At2g18360 – Alpha/beta-Hydrolases superfamily protein in Arabidopsis thaliana [AT2G18360]

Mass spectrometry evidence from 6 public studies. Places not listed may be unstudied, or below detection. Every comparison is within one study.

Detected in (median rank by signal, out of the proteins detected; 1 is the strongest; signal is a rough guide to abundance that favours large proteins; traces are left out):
• seed  #4400 of 7800 (1 study)
• root  #4400 of 7600 (3 studies, 2600 to 5200)

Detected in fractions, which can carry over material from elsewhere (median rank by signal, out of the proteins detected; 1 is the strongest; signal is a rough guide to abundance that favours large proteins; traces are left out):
• root, plasma membrane  #1400 of 4800 (1 study)

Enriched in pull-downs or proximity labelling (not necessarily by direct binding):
• streptavidin pull-downs from 7-day-old Arabidopsis thaliana seedlings expressing TurboID-Venus-ROP6 vs streptavidin pull-downs from 7-day-old Arabidopsis thaliana seedlings expressing TurboID-YFP; TurboID-ROP6 pull-down vs TurboID-YFP alone, both mock-treated: 5.1× (n=3)